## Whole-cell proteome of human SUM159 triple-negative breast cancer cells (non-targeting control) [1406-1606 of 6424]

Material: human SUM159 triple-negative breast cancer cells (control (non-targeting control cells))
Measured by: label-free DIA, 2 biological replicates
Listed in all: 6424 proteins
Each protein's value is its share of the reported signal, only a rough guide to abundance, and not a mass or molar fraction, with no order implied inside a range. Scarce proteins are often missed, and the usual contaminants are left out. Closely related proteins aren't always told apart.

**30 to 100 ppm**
AASDHPPT [Q9NRN7]
ABI1 [Q8IZP0]
ACBD3 [Q9H3P7]
ACO1 [P21399]
ACSL1 [P33121]
ADH5 [P11766]
AKR1C2 [P52895]
AKR1C3 [P42330]
ALDH16A1 [Q8IZ83]
ALDH18A1 [P54886]
ANXA4 [P09525]
AP1B1 [Q10567]
ARFGEF2 [Q9Y6D5]
ARHGEF7 [Q14155]
ARMC6 [Q6NXE6]
ARPC3 [O15145]
ATG3 [Q9NT62]
ATP6V1E1 [P36543]
BABAM2 [Q9NXR7]
BASP1 [P80723]
BCAS2 [O75934]
BMS1 [Q14692]
BRD4 [O60885]
C12orf57 [Q99622]
CBX5 [P45973]
CCDC124 [Q96CT7]
CCDC22 [O60826]
CDC40 [O60508]
CDK5RAP3 [Q96JB5]
CHID1 [Q9BWS9]
CNDP2 [Q96KP4]
CNN3 [Q15417]
CPSF1 [Q10570]
CPSF2 [Q9P2I0]
CREBBP [Q92793]
CSDE1 [O75534]
CSNK2A1/CSNK2A3 [P68400]
CSNK2A2 [P19784]
CTH [P32929]
CUL2 [Q13617]
CUL3 [Q13618]
CWC27 [Q6UX04]
CWF19L1 [Q69YN2]
DCK [P27707]
DCUN1D5 [Q9BTE7]
DDRGK1 [Q96HY6]
DDX10 [Q13206]
DDX24 [Q9GZR7]
DECR2 [Q9NUI1]
DERPC [P0CG12]
DHX33 [Q9H6R0]
DPH2 [Q9BQC3]
DPP3 [Q9NY33]
DUSP12 [Q9UNI6]
DYNLL2 [Q96FJ2]
EHMT1 [Q9H9B1]
EIF2B1 [Q14232]
EIF4A2 [Q14240]
EIF4H [Q15056]
EPHX1 [P07099]
ERAP2 [Q6P179]
ERGIC1 [Q969X5]
ESYT1 [Q9BSJ8]
FAM3C [Q92520]
FAM98B [Q52LJ0]
FEN1 [P39748]
FTO [Q9C0B1]
GAR1 [Q9NY12]
GATAD2A [Q86YP4]
GMPPB [Q9Y5P6]
GOLGA2 [Q08379]
GOT2 [P00505]
GPD1L [Q8N335]
GPX4 [P36969]
GTF2B [Q00403]
GTF2F2 [P13984]
HERC4 [Q5GLZ8]
HLA-A [P04439]
HSD17B10 [Q99714]
HSDL2 [Q6YN16]
IDE [P14735]
IDH3G [P51553]
IDI1 [Q13907]
IGF2R [P11717]
ILK [Q13418]
IMP3 [Q9NV31]
INTS13 [Q9NVM9]
IRF2BPL [Q9H1B7]
KANK2 [Q63ZY3]
KDM1A [O60341]
KIF2A [O00139]
KIF2C [Q99661]
KIF4A [O95239]
KIFC1 [Q9BW19]
KPNA4 [O00629]
LAMP1 [P11279]
LDAH [Q9H6V9]
LIG3 [P49916]
LIN7C [Q9NUP9]
LONP1 [P36776]
LSS [P48449]
LYPLA1 [O75608]
M6PR [P20645]
MAP2K1 [Q02750]
MAP7D1 [Q3KQU3]
ME2 [P23368]
MPG [P29372]
MTA3 [Q9BTC8]
MYG1 [Q9HB07]
NDRG1 [Q92597]
NHERF1 [O14745]
NHP2 [Q9NX24]
NOP14 [P78316]
NT5DC1 [Q5TFE4]
NUDT16 [Q96DE0]
NUDT3 [O95989]
NUMB [P49757]
OGA [O60502]
OGFR [Q9NZT2]
OGT [O15294]
OPA1 [O60313]
OSBPL3 [Q9H4L5]
P4HA1 [P13674]
PAK1IP1 [Q9NWT1]
PCYOX1L [Q8NBM8]
PDXDC1 [Q6P996]
PDXK [O00764]
PES1 [O00541]
PFKL [P17858]
PGRMC2 [O15173]
PLCB3 [Q01970]
PM20D2 [Q8IYS1]
POLD1 [P28340]
POLD3 [Q15054]
POLDIP2 [Q9Y2S7]
POLE4 [Q9NR33]
POLR1B [Q9H9Y6]
PPIF [P30405]
PPP1R12A [O14974]
PPP1R9B [Q96SB3]
PPP3CA [Q08209]
PPP6C [O00743]
PRCP [P42785]
PRKAR2A [P13861]
PRRC1 [Q96M27]
PSMA7 [O14818]
PSMB3 [P49720]
PSMB7 [Q99436]
PSMB9 [P28065]
PSMG3 [Q9BT73]
PTPA [Q15257]
PTPN1 [P18031]
PXN [P49023]
RAF1 [P04049]
RBM12 [Q9NTZ6]
RBM15 [Q96T37]
RBM8A [Q9Y5S9]
RCL1 [Q9Y2P8]
RDH11 [Q8TC12]
RFC3 [P40938]
ROCK2 [O75116]
RPL36 [Q9Y3U8]
RSRC2 [Q7L4I2]
RUFY1 [Q96T51]
S100A6 [P06703]
SART3 [Q15020]
SCPEP1 [Q9HB40]
SDF2L1 [Q9HCN8]
SGTB [Q96EQ0]
SKP1 [P63208]
SLFN5 [Q08AF3]
SMAP2 [Q8WU79]
SMARCB1 [Q12824]
SMARCC1 [Q92922]
SNX2 [O60749]
SPOUT1 [Q5T280]
SUCLA2 [Q9P2R7]
SUMF2 [Q8NBJ7]
TACC2 [O95359]
TAF9 [Q16594]
TCEAL4 [Q96EI5]
THOC5 [Q13769]
THOC7 [Q6I9Y2]
TIMM50 [Q3ZCQ8]
TK1 [P04183]
TMEM33 [P57088]
TMOD3 [Q9NYL9]
TOMM40 [O96008]
TPX2 [Q9ULW0]
TRAPPC3 [O43617]
TRIP10 [Q15642]
TRIR [Q9BQ61]
TSN [Q15631]
TXLNG [Q9NUQ3]
UBA5 [Q9GZZ9]
UBE2L3 [P68036]
UBE2V1 [Q13404]
WDHD1 [O75717]
XAB2 [Q9HCS7]
ZCCHC8 [Q6NZY4]
ZNF598 [Q86UK7]